== Plasmodium falciparum PF3D7_1211200, Uncharacterized protein [Q8I5T8] ==

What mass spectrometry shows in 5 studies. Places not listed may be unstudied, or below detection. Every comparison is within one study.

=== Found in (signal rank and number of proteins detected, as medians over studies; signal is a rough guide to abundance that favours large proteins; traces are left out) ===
- gametocytes; #1400 of 4300 (1 study)
- cultured cells; #1500 of 3800 (2 studies, 1300 to 1600)
- cultured cells (Plasmodium falciparum with Homo sapiens); #1600 of 2500 (1 study)
- asexual blood stage (Plasmodium falciparum with Homo sapiens); #3200 of 5900 (1 study)

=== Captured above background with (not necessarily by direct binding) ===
- rapalog-induced miniTurbo recruitment to PfVAP vs no rapalog, in streptavidin pull-downs from Plasmodium falciparum 3D7 blood-stage parasites expressing 2xFKBP-PfVAP and FRB-miniTurbo: 11× (n=3)